## Asn-Val

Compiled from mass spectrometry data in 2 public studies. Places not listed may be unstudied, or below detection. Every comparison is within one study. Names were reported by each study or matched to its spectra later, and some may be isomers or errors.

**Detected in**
* urine (Rattus norvegicus): 1 study

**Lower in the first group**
* high-salt diet (4.0% NaCl) for 14 days vs low-salt diet (0.4% NaCl) [overnight urine of adult Sprague-Dawley rats]: 2.2× (n=5)

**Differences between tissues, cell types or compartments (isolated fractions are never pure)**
* galea vs brain, day 3 post-infection [Mus musculus tissue homogenate supernatant]: 110× lower (n=5)